== HACD3 – Very-long-chain (3R)-3-hydroxyacyl-CoA dehydratase, Cavia porcellus ==

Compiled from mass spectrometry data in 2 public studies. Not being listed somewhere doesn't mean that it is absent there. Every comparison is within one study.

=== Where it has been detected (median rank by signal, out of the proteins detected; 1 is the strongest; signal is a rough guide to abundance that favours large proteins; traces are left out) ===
retina [rank 680 of 6600 (1 study)]
sclera [rank 1600 of 6100 (1 study)]
choroid [rank 1800 of 6700 (1 study)]

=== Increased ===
aortic constriction plus isoproterenol heart failure vs sham control [left ventricle free wall of guinea pig hearts]: 1.3-fold (n=4)